Serf2 small EDRK-rich factor 2 in Rattus norvegicus

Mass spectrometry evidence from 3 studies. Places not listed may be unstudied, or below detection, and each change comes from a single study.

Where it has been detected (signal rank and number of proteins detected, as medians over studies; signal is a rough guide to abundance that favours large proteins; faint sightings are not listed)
right ventricle  #2600 of 5300 (1 study)
cardiomyocytes  #2700 of 5500 (1 study)
left ventricle  #2700 of 5400 (1 study)
right atrium  #3000 of 5700 (1 study)
left atrium  #3400 of 5600 (1 study)

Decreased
thapsigargin 200 nM (4 h) vs untreated — rat INS-1E insulinoma cells — 3.3× (n=2)
thapsigargin 200 nM (16 h) vs untreated — rat INS-1E insulinoma cells — 4.5× (n=2)
thapsigargin 200 nM (24 h) vs untreated — rat INS-1E insulinoma cells — 4.1× (n=2)